== RPL43A – Large ribosomal subunit protein eL43A in Saccharomyces cerevisiae ==

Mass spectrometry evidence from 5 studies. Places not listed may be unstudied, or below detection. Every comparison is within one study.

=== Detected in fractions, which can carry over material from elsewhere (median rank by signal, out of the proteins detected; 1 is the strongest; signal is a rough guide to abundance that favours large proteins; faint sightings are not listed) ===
  cultured cells, carbonate-washed membranes; no. 23 of 2900 (1 study)
  cultured cells, crude membranes; no. 35 of 3500 (1 study)
  cultured cells, chromatin; no. 120 of 4000 (1 study)

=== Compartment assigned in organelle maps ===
  ribosome; yeast cells

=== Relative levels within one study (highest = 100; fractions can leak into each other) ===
  fractions of cultured cells: carbonate-washed membranes 100, crude membranes 86, whole 29, ER membranes, Rtn1 immunoisolation 21

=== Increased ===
  chromatin fraction of alpha-factor G1-arrested Saccharomyces cerevisiae cells | Zeocin vs untreated, in wild-type cells | 1.3x (n=3)

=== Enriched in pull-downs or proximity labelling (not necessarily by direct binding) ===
  TAP pull-downs from Saccharomyces cerevisiae BY4741 cells grown in YPD | Prp43-TAP pull-down vs untagged control pull-down | 50x (n=4)

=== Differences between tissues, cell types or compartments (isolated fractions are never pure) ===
  Saccharomyces cerevisiae cells expressing Elo3 bait grown in SCD complete medium | Elo3-isolated ER membranes vs whole cell lysate | 3.5x lower (n=3)
  Saccharomyces cerevisiae cells expressing Rtn1 bait grown in SCD complete medium | Rtn1-isolated ER membranes vs whole cell lysate | 3.7x lower (n=3)